Mus musculus Protein Shroom1 (Shroom1)

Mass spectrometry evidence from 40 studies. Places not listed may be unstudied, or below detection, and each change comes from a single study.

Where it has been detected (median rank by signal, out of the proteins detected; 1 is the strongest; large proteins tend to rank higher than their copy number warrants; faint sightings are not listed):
* hepatocytes | #2900 of 5800 (2 studies, 1800 to 4000)
* liver | #4000 of 6400 (23 studies, middle half 3500 to 4400)
* forebrain | #4400 of 7600 (1 study)
* embryonic fibroblasts | #5700 of 9000 (1 study)
* brain | #6200 of 10000 (2 studies, 6000 to 6400)
* striatum | #6000 of 8800 (1 study)

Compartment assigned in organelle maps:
* cytoplasm | liver

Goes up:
* T-cadherin siRNA vs control siRNA [C2C12 mouse myotubes]: 1.7× (n=4)
* 4 weeks vs 1 week of age [liver of C57BL/6J mice]: 2.5× (n=10)

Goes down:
* Foxn1 overexpression vs GFP control, both in normoxia [cultured mouse keratinocytes co-cultured with dermal fibroblasts]: 1.5×
* hepatocyte-specific HyD-LIR-Venus expression (Alb-Cre) vs HyD-LIR flox/flox control without Cre [livers of 5-week-old HyD-LIR flox/flox mice]: 1.6×
* CDAHFD vs regular chow [liver of mice]: 1.5× (n=6)
* liver-specific Lonp1 knockout vs wild type [liver of mice]: 2.5× (n=3)
* CpG vs mock [MutuDC dendritic cell line from mouse]: 2× (n=3)
* 24 h 2D culture of primary hepatocytes vs whole liver [primary hepatocytes isolated from liver of adult male C57BL/6NTac mice and 2D-cultured vs liver of adult male C57BL/6NTac mice]: 3× (n=8)

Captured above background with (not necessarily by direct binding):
* APEX2-CDK3 proximity labeling vs control AAV [biotin-phenol proximity-labeled streptavidin pull-downs from AAV-infected primary mouse cortical neurons]: quantified only in APEX2-CDK3 (n=3)
* PROX1 pull-down vs IgG control, with benzonase [benzonase-treated chromatin immunoprecipitates from formaldehyde-crosslinked liver of C57BL/6N mice]: quantified only in PROX1 (n=4)

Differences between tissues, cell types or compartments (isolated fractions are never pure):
* kidney vs liver, ZT4 [Mus musculus nuclear extract]: quantified only in Liver ZT4 (n=3)
* kidney vs liver, ZT7 [Mus musculus nuclear extract]: 9× lower (n=3)

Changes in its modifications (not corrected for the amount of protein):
* S103 phosphorylation (Q5SX79): insulin (100 nM, 10 min) vs no insulin, in dexamethasone-treated cells [mouse 3T3-L1 adipocytes differentiated in culture]: 3.5× higher (n=4)
* S103 phosphorylation (Q5SX79): insulin (100 nM, 10 min) vs no insulin, in MPQ-treated cells [mouse 3T3-L1 adipocytes differentiated in culture]: quantified only in MPQ insulin (n=4)
* S103 phosphorylation (Q5SX79): dexamethasone vs untreated, both insulin-stimulated [mouse 3T3-L1 adipocytes differentiated in culture]: 3.3× higher (n=4)
* S133 phosphorylation (Q5SX79): dexamethasone vs untreated, both insulin-stimulated [mouse 3T3-L1 adipocytes differentiated in culture]: 3.8× higher (n=4)
* S133 phosphorylation (Q5SX79): dexamethasone vs untreated, both unstimulated [mouse 3T3-L1 adipocytes differentiated in culture]: 3.7× higher (n=4)
* S133 phosphorylation (Q5SX79): Fgfr2 lacking exon 18 overexpression vs GFP [mouse NMuMG mammary epithelial cells stably expressing the indicated construct]: quantified only in GFP control (n=4)
* S133 phosphorylation (Q5SX79): Fgfr2 lacking exon 18 vs full-length Fgfr2 [mouse NMuMG mammary epithelial cells stably expressing the indicated construct]: quantified only in Fgfr2-FL (n=4)
* S188 phosphorylation (Q5SX79): insulin stimulation vs no insulin, both untreated [3T3-L1 adipocytes differentiated in culture from fibroblasts]: 1.9× higher (n=4)
* S188 phosphorylation (Q5SX79): insulin (100 nM, 10 min) vs no insulin, in dexamethasone-treated cells [mouse 3T3-L1 adipocytes differentiated in culture]: 4.3× higher (n=4)
* S188 phosphorylation (Q5SX79): dexamethasone vs untreated, both insulin-stimulated [mouse 3T3-L1 adipocytes differentiated in culture]: 5.5× higher (n=4)
* S224 phosphorylation (Q5SX79): 32 °C vs 37 °C, both in 350 mOsm/l medium [quiescent primary lung fibroblasts from mice, grown to confluence in culture]: 1.4× lower (n=2)
* S224 phosphorylation (Q5SX79): Fgfr2 lacking exon 18 vs full-length Fgfr2 [mouse NMuMG mammary epithelial cells stably expressing the indicated construct]: quantified only in Fgfr2-FL (n=4)
* S293 phosphorylation (Q5SX79): dexamethasone vs untreated, both insulin-stimulated [mouse 3T3-L1 adipocytes differentiated in culture]: 6.3× higher (n=4)
* S293 phosphorylation (Q5SX79): 32 °C vs 37 °C, both in 350 mOsm/l medium [quiescent primary lung fibroblasts from mice, grown to confluence in culture]: 1.4× lower (n=2)
* S71 phosphorylation (Q5SX79): 32 °C vs 37 °C, both in 350 mOsm/l medium [quiescent primary lung fibroblasts from mice, grown to confluence in culture]: 1.5× lower (n=2)
* S93 and/or S103 phosphorylation (Q5SX79): 32 °C vs 37 °C, both in 350 mOsm/l medium [quiescent primary lung fibroblasts from mice, grown to confluence in culture]: 1.7× lower (n=2)
* T11 phosphorylation (Q5SX79): 32 °C vs 37 °C, both in 350 mOsm/l medium [quiescent primary lung fibroblasts from mice, grown to confluence in culture]: 1.3× lower (n=2)
* Y62 phosphotyrosine (Q5SX79): Fgfr2 lacking exon 18 vs full-length Fgfr2 [mouse NMuMG mammary epithelial cells stably expressing the indicated construct]: 2.3× lower (n=3)